== SAUSA300_0977 (Cobalt transport family protein) in Staphylococcus aureus ==

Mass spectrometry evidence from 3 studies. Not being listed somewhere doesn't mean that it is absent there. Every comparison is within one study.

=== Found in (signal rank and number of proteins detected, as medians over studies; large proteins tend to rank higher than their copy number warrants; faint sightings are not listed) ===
* cultured cells | rank 1300 of 1900 (1 study)

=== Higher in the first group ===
* Staphylococcus aureus JE2 (MRSA) cultures grown on agar; growth on bovine serum vs growth on BHI: quantified only in Serum (n=5)

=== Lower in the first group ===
* Staphylococcus aureus USA300 Lac (JE2) cells; 6 µM L15 (5 h) vs DMSO: 3x (n=4)
* Staphylococcus aureus JE2 (MRSA) cultures grown on agar; growth in milk vs growth on bovine serum: quantified only in Serum (n=5)